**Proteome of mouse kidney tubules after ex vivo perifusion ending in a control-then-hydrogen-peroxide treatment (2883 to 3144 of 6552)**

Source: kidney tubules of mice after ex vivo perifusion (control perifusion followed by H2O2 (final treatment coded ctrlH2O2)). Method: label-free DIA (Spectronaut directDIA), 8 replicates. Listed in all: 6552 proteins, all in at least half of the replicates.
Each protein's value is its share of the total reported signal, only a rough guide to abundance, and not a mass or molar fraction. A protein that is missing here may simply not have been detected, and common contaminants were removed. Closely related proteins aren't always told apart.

• Tor1b, Torsin-1B: 21 ppm
• Rps6ka1, Ribosomal protein S6 kinase alpha-1: 21 ppm
• Vta1, Vacuolar protein sorting-associated protein VTA1 homolog: 21 ppm
• Snx8, Sorting nexin-8: 21 ppm
• Marcks, Myristoylated alanine-rich C-kinase substrate: 21 ppm
• Trappc9, Trafficking protein particle complex subunit 9: 21 ppm
• Srp9, Signal recognition particle 9 kDa protein: 21 ppm
• Adap2, Arf-GAP with dual PH domain-containing protein 2: 21 ppm
• Lrrk2, Leucine-rich repeat serine/threonine-protein kinase 2: 21 ppm
• Sec23ip, SEC23-interacting protein: 21 ppm
• Ythdf3, YTH domain-containing family protein 3: 21 ppm
• Smpdl3a, Cyclic GMP-AMP phosphodiesterase SMPDL3A: 21 ppm
• Rab12, Ras-related protein Rab-12: 21 ppm
• Ctsh, Pro-cathepsin H: 21 ppm
• Nme6, Nucleoside diphosphate kinase 6: 21 ppm
• Cstf3, Cleavage stimulation factor subunit 3: 21 ppm
• Usp24, Ubiquitin carboxyl-terminal hydrolase 24: 21 ppm
• Chordc1, Cysteine and histidine-rich domain-containing protein 1: 21 ppm
• 2310061I04Rik, RIKEN cDNA 2310061I04 gene: 21 ppm
• Nos1ap, Carboxyl-terminal PDZ ligand of neuronal nitric oxide synthase protein: 21 ppm, detected in 7 of 8
• Rab27a, Ras-related protein Rab-27A: 21 ppm
• Exoc3, Exocyst complex component 3: 21 ppm
• Thoc2l, THO complex subunit 2: 21 ppm, detected in 6 of 8
• Ccdc127, Coiled-coil domain-containing protein 127: 21 ppm
• Tram1, Translocating chain-associated membrane protein 1: 21 ppm
• Ppp3ca, Protein phosphatase 3 catalytic subunit alpha: 21 ppm
• Cd81, CD81 antigen: 21 ppm
• Ssh3, Protein phosphatase Slingshot homolog 3: 21 ppm
• Idnk, Probable gluconokinase: 21 ppm
• Mtss1, Protein MTSS 1: 21 ppm
• Thrap3, Thyroid hormone receptor-associated protein 3: 21 ppm
• Cndp1, Beta-Ala-His dipeptidase: 21 ppm
• Acsl5, Long-chain-fatty-acid--CoA ligase 5: 21 ppm
• Asb9, Ankyrin repeat and SOCS box protein 9: 21 ppm
• Fcgrt, IgG receptor FcRn large subunit p51: 21 ppm
• Fdx2, Ferredoxin-2, mitochondrial: 21 ppm
• Wasf2, Actin-binding protein WASF2: 21 ppm
• Nmrk1, Nicotinamide riboside kinase 1: 21 ppm, detected in 7 of 8
• Rasa2, Ras GTPase-activating protein 2: 21 ppm
• Ces2g, Carboxylic ester hydrolase: 21 ppm
• Mlf2, Myeloid leukemia factor 2: 21 ppm
• Ifitm2, Interferon-induced transmembrane protein 2: 20 ppm
• Enpp1, Ectonucleotide pyrophosphatase/phosphodiesterase family member 1: 20 ppm
• Safb2, Scaffold attachment factor B2: 20 ppm
• Washc5, WASH complex subunit 5: 20 ppm
• Metap1, Methionine aminopeptidase 1: 20 ppm
• Psme3, Proteasome activator complex subunit 3: 20 ppm
• Jam3, Junctional adhesion molecule C: 20 ppm, detected in 7 of 8
• Mob2, MOB kinase activator 2: 20 ppm, detected in 7 of 8
• Dhx30, ATP-dependent RNA helicase DHX30: 20 ppm
• Pef1, Peflin: 20 ppm
• Gnl1, Guanine nucleotide-binding protein-like 1: 20 ppm
• Akr1b7, Aldo-keto reductase family 1 member B7: 20 ppm
• Lrrc47, Leucine-rich repeat-containing protein 47: 20 ppm
• Nars2, Asparaginyl-tRNA synthetase: 20 ppm
• Tm9sf1, Transmembrane 9 superfamily member 1: 20 ppm
• Exoc1, Exocyst complex component 1: 20 ppm
• Ces1, Liver carboxylesterase 1: 20 ppm
• Qtrt1, Queuine tRNA-ribosyltransferase catalytic subunit 1: 20 ppm
• Tmem175, Endosomal/lysosomal proton channel TMEM175: 20 ppm
• Nenf, Neudesin: 20 ppm
• Fbn1, Fibrillin-1: 20 ppm
• Gpat3, Glycerol-3-phosphate acyltransferase 3: 20 ppm
• Tecta, Alpha-tectorin: 20 ppm
• Mars2, Methionine--tRNA ligase, mitochondrial: 20 ppm
• Plscr3, Phospholipid scramblase 3: 20 ppm
• Atg3, Ubiquitin-like-conjugating enzyme ATG3: 20 ppm
• Itgb6, Integrin beta-6: 20 ppm
• Dmac2, Distal membrane-arm assembly complex protein 2: 20 ppm
• Slc34a3, Sodium-dependent phosphate transport protein 2C: 20 ppm
• Pygm, Glycogen phosphorylase, muscle form: 20 ppm
• Dpys, Dihydropyrimidinase: 20 ppm
• Hhatl, Protein-cysteine N-palmitoyltransferase HHAT-like protein: 20 ppm
• Arfgef1, Brefeldin A-inhibited guanine nucleotide-exchange protein 1: 20 ppm
• Eif2b2, Translation initiation factor eIF2B subunit beta: 20 ppm
• Mgat2, Alpha-1,6-mannosyl-glycoprotein 2-beta-N-acetylglucosaminyltransferase: 20 ppm
• Cab39l, Calcium-binding protein 39-like: 20 ppm
• Psmd9, 26S proteasome non-ATPase regulatory subunit 9: 20 ppm
• Edc4, Enhancer of mRNA-decapping protein 4: 20 ppm
• Thop1, Thimet oligopeptidase: 20 ppm
• Actr1a, Alpha-centractin: 20 ppm
• Mvd, Diphosphomevalonate decarboxylase: 20 ppm
• Vps4a, Vacuolar protein sorting-associated protein 4A: 20 ppm
• Dkc1, H/ACA ribonucleoprotein complex subunit DKC1: 20 ppm
• Commd2, COMM domain-containing protein 2: 20 ppm
• Mrpl55, Large ribosomal subunit protein mL55: 20 ppm
• Espn, Espin: 20 ppm
• Cops7a, COP9 signalosome complex subunit 7a: 20 ppm
• Baiap2l2, BAR/IMD domain-containing adapter protein 2-like 2: 20 ppm
• Ccdc22, Coiled-coil domain-containing protein 22: 20 ppm
• Smim12, Small integral membrane protein 12: 20 ppm, detected in 7 of 8
• Ociad2, OCIA domain-containing protein 2: 20 ppm, detected in 7 of 8
• Ruvbl1, RuvB-like 1: 20 ppm
• Pkn2, Serine/threonine-protein kinase N2: 20 ppm
• Uaca, Uveal autoantigen with coiled-coil domains and ankyrin repeats: 20 ppm
• Llgl2, LLGL scribble cell polarity complex component 2: 20 ppm
• Clasp2, CLIP-associating protein 2: 20 ppm
• Ano10, Anoctamin-10: 20 ppm
• Scamp1, Secretory carrier-associated membrane protein 1: 20 ppm
• Myl9, Myosin regulatory light polypeptide 9: 20 ppm
• Swap70, Switch-associated protein 70: 20 ppm
• Myef2, Myelin expression factor 2: 20 ppm
• Trappc12, Trafficking protein particle complex subunit 12: 20 ppm
• Serpinb6, Serpin B6: 20 ppm
• Ubqln1, Ubiquilin-1: 20 ppm
• Cdc42bpb, Serine/threonine-protein kinase MRCK beta: 20 ppm
• Rab4b, Ras-related protein Rab-4B: 20 ppm
• Kidins220, Kinase D-interacting substrate 220: 20 ppm
• Wls, Protein wntless homolog: 20 ppm
• Parp1, Poly [ADP-ribose] polymerase 1: 20 ppm
• Mindy2, Ubiquitin carboxyl-terminal hydrolase MINDY-2: 20 ppm
• Idi1, Isopentenyl-diphosphate Delta-isomerase 1: 20 ppm
• Apoc1, Apolipoprotein C-I: 20 ppm, detected in 7 of 8
• Uqcc6, Ubiquinol-cytochrome c reductase complex assembly factor 6: 20 ppm
• Gapvd1, GTPase-activating protein and VPS9 domain-containing protein 1: 20 ppm
• Memo1, Protein MEMO1: 20 ppm
• C2cd2, C2 domain-containing protein 2: 20 ppm
• Sh3gl1, Endophilin-A2: 20 ppm
• Dpagt1, UDP-N-acetylglucosamine--dolichyl-phosphate N-acetylglucosaminephosphotransferase: 20 ppm, detected in 7 of 8
• Chid1, Chitinase domain-containing protein 1: 20 ppm
• Cd200, OX-2 membrane glycoprotein: 19 ppm
• Hnrnpll, Heterogeneous nuclear ribonucleoprotein L-like: 19 ppm
• Ogt, UDP-N-acetylglucosamine--peptide N-acetylglucosaminyltransferase 110 kDa subunit: 19 ppm
• Acta1, Actin, alpha skeletal muscle: 19 ppm
• Magi2, Membrane-associated guanylate kinase, WW and PDZ domain-containing protein 2: 19 ppm
• Ahctf1, Protein ELYS: 19 ppm
• Hspbp1, Hsp70-binding protein 1: 19 ppm
• Dazap1, DAZ-associated protein 1: 19 ppm
• Smad2, Mothers against decapentaplegic homolog 2: 19 ppm
• Nt5c, 5'(3')-deoxyribonucleotidase, cytosolic type: 19 ppm, detected in 7 of 8
• Abcf1, ATP-binding cassette sub-family F member 1: 19 ppm
• Oma1, Metalloendopeptidase OMA1, mitochondrial: 19 ppm
• Arl6, ADP-ribosylation factor-like protein 6: 19 ppm, detected in 7 of 8
• Pik3c3, Phosphatidylinositol 3-kinase catalytic subunit type 3: 19 ppm
• Rp2, Protein XRP2: 19 ppm
• Wdr37, WD repeat-containing protein 37: 19 ppm
• Fgfr1op2, FGFR1 oncogene partner 2 homolog: 19 ppm, detected in 5 of 8
• Dcaf8, DDB1- and CUL4-associated factor 8: 19 ppm
• Actl6a, Actin-like protein 6A: 19 ppm
• Pgpep1, Pyroglutamyl-peptidase 1: 19 ppm, detected in 7 of 8
• Scyl1, N-terminal kinase-like protein: 19 ppm
• Ddi2, Protein DDI1 homolog 2: 19 ppm
• Mfn1, Mitofusin-1: 19 ppm
• Xrn2, 5'-3' exoribonuclease 2: 19 ppm
• Fhit, Bis(5'-adenosyl)-triphosphatase: 19 ppm
• Sfn, 14-3-3 protein sigma: 19 ppm
• Dcaf11, DDB1- and CUL4-associated factor 11: 19 ppm
• Sorbs1, Sorbin and SH3 domain-containing protein 1: 19 ppm
• Mycbp2, E3 ubiquitin-protein ligase MYCBP2: 19 ppm
• Smc1a, Structural maintenance of chromosomes protein 1A: 19 ppm
• Cdk5rap3, CDK5 regulatory subunit-associated protein 3: 19 ppm
• Lpl, Lipoprotein lipase: 19 ppm
• Golm2, Protein GOLM2: 19 ppm
• Nqo2, Ribosyldihydronicotinamide dehydrogenase [quinone]: 19 ppm
• Pip4k2a, Phosphatidylinositol 5-phosphate 4-kinase type-2 alpha: 19 ppm
• Tbc1d1, TBC1 domain family member 1: 19 ppm
• Lrp1, Prolow-density lipoprotein receptor-related protein 1: 19 ppm, detected in 7 of 8
• Spart, Spartin: 19 ppm
• Baiap2l1, BAR/IMD domain-containing adapter protein 2-like 1: 19 ppm, detected in 7 of 8
• Adprh, ADP-ribosylhydrolase ARH1: 19 ppm
• Amfr, E3 ubiquitin-protein ligase AMFR: 19 ppm
• Csk, Tyrosine-protein kinase CSK: 19 ppm
• Hook1, Protein Hook homolog 1: 19 ppm
• Bckdhb, 2-oxoisovalerate dehydrogenase subunit beta, mitochondrial: 19 ppm
• Snx17, Sorting nexin-17: 19 ppm
• Thtpa, Thiamine-triphosphatase: 19 ppm
• Polr2b, DNA-directed RNA polymerase II subunit RPB2: 19 ppm
• St8sia1, Alpha-N-acetylneuraminide alpha-2,8-sialyltransferase: 19 ppm
• Hkdc1, Hexokinase HKDC1: 19 ppm
• Cdc23, Cell division cycle protein 23 homolog: 19 ppm
• Reep6, Receptor expression-enhancing protein 6: 19 ppm
• Ptpn23, Tyrosine-protein phosphatase non-receptor type 23: 19 ppm
• Chchd4, Mitochondrial intermembrane space import and assembly protein 40: 19 ppm
• Chst7, Carbohydrate sulfotransferase 7: 19 ppm, detected in 5 of 8
• Mogat1, 2-acylglycerol O-acyltransferase 1: 19 ppm
• Nrdc, Nardilysin: 19 ppm
• Nploc4, Nuclear protein localization protein 4 homolog: 19 ppm
• Pgm3, Phosphoacetylglucosamine mutase: 19 ppm
• Rbm22, Pre-mRNA-splicing factor RBM22: 19 ppm
• Nadsyn1, Glutamine-dependent NAD(+) synthetase: 19 ppm
• Tmem144, Transmembrane protein 144: 19 ppm, detected in 7 of 8
• Snx18, Sorting nexin-18: 19 ppm
• Pals1, Protein PALS1: 19 ppm
• Nat2, Arylamine N-acetyltransferase 2: 18 ppm
• Ptpmt1, Phosphatidylglycerophosphatase and protein-tyrosine phosphatase 1: 18 ppm
• Saraf, Store-operated calcium entry-associated regulatory factor: 18 ppm
• Tmbim6, Bax inhibitor 1: 18 ppm, detected in 7 of 8
• Acot1, Acyl-coenzyme A thioesterase 1: 18 ppm
• Gtpbp4, GTP-binding protein 4: 18 ppm
• Ccar1, Cell division cycle and apoptosis regulator protein 1: 18 ppm
• Mrps18c, Small ribosomal subunit protein bS18m: 18 ppm, detected in 7 of 8
• Thap4, Peroxynitrite isomerase THAP4: 18 ppm
• Wdfy1, WD repeat and FYVE domain-containing protein 1: 18 ppm
• Rfk, Riboflavin kinase: 18 ppm, detected in 7 of 8
• Srsf9, Serine/arginine-rich splicing factor 9: 18 ppm
• Slc1a5, Neutral amino acid transporter B(0): 18 ppm
• Arvcf, Splicing regulator ARVCF: 18 ppm
• Erlec1, Endoplasmic reticulum lectin 1: 18 ppm
• Sf3a2, Splicing factor 3A subunit 2: 18 ppm
• Prune1, Exopolyphosphatase PRUNE1: 18 ppm
• Aph1a, Gamma-secretase subunit APH-1A: 18 ppm, detected in 7 of 8
• Inpp5a, Inositol polyphosphate-5-phosphatase A: 18 ppm
• Bccip, BRCA2 and CDKN1A-interacting protein: 18 ppm
• Dnajc7, DnaJ homolog subfamily C member 7: 18 ppm
• Kyat1, Kynurenine--oxoglutarate transaminase 1: 18 ppm
• Vps16, Vacuolar protein sorting-associated protein 16 homolog: 18 ppm
• Plpp1, Phospholipid phosphatase 1: 18 ppm
• Card6, Caspase recruitment domain family, member 6: 18 ppm, detected in 6 of 8
• Cplx2, Complexin-2: 18 ppm, detected in 7 of 8
• Cfb, Complement factor B: 18 ppm
• Dync1li2, Cytoplasmic dynein 1 light intermediate chain 2: 18 ppm
• Nup153, Nuclear pore complex protein Nup153: 18 ppm
• Fam107b, Protein FAM107B: 18 ppm
• Gmpr2, GMP reductase 2: 18 ppm
• Clip2, CAP-Gly domain-containing linker protein 2: 18 ppm
• Hectd3, E3 ubiquitin-protein ligase HECTD3: 18 ppm
• Gpkow, G-patch domain and KOW motifs-containing protein: 18 ppm
• Cnnm2, Metal transporter CNNM2: 18 ppm
• Rprd1b, Regulation of nuclear pre-mRNA domain-containing protein 1B: 18 ppm
• Trpv4, Transient receptor potential cation channel subfamily V member 4: 18 ppm
• Casp8, Caspase-8: 18 ppm
• Pnkd, Probable thioesterase PNKD: 18 ppm
• Gamt, Guanidinoacetate N-methyltransferase: 18 ppm
• Slc25a34, Solute carrier family 25 member 34: 18 ppm
• Gatb, Glutamyl-tRNA(Gln) amidotransferase subunit B, mitochondrial: 18 ppm
• Prpf4, U4/U6 small nuclear ribonucleoprotein Prp4: 18 ppm
• Nmnat1, Nicotinamide/nicotinic acid mononucleotide adenylyltransferase 1: 18 ppm
• Slc25a30, Kidney mitochondrial carrier protein 1: 18 ppm
• Stam2, Signal transducing adapter molecule 2: 18 ppm
• Csnk1g2, Casein kinase I isoform gamma-2: 18 ppm
• Hspa13, Heat shock 70 kDa protein 13: 18 ppm
• Osbp, Oxysterol-binding protein 1: 18 ppm
• Vat1, Synaptic vesicle membrane protein VAT-1 homolog: 18 ppm
• Yipf6, Protein YIPF6: 18 ppm
• Mtmr9, Myotubularin-related protein 9: 18 ppm, detected in 7 of 8
• Numb, Protein numb homolog: 18 ppm
• Ube2z, Ubiquitin-conjugating enzyme E2 Z: 18 ppm
• Tradd, Tumor necrosis factor receptor type 1-associated DEATH domain protein: 18 ppm, detected in 6 of 8
• Mia3, Transport and Golgi organization protein 1 homolog: 18 ppm
• Mrpl23, Large ribosomal subunit protein uL23m: 18 ppm
• Card19, Caspase recruitment domain-containing protein 19: 18 ppm
• Rai14, Ankycorbin: 18 ppm
• Egfr, Epidermal growth factor receptor: 18 ppm
• Cdk5rap2, CDK5 regulatory subunit-associated protein 2: 18 ppm
• Tmem201, Transmembrane protein 201: 18 ppm
• Ube2j1, Ubiquitin-conjugating enzyme E2 J1: 18 ppm
• Aoah, Acyloxyacyl hydrolase: 18 ppm
• Stat3, Signal transducer and activator of transcription 3: 18 ppm
• Cox16, Cytochrome c oxidase assembly protein COX16 homolog, mitochondrial: 18 ppm
• Poldip3, Polymerase delta-interacting protein 3: 18 ppm
• Cdk18, Cyclin-dependent kinase 18: 18 ppm
• Esyt1, Extended synaptotagmin-1: 18 ppm
• Cyp2d12, Cytochrome P450: 18 ppm
• Ubac2, Ubiquitin-associated domain-containing protein 2: 18 ppm
• Polg2, DNA polymerase subunit gamma-2: 18 ppm
• Nck1, SH2/SH3 adapter protein Nck1: 18 ppm
• Mapkapk2, MAP kinase-activated protein kinase 2: 18 ppm
• Rab3ip, Rab-3A-interacting protein: 18 ppm
• Slc6a8, Sodium- and chloride-dependent creatine transporter 1: 18 ppm
• Wars1, Tryptophan--tRNA ligase, cytoplasmic: 18 ppm
• Cmtm6, CKLF-like MARVEL transmembrane domain-containing protein 6: 17 ppm
• Casp3, Caspase-3: 17 ppm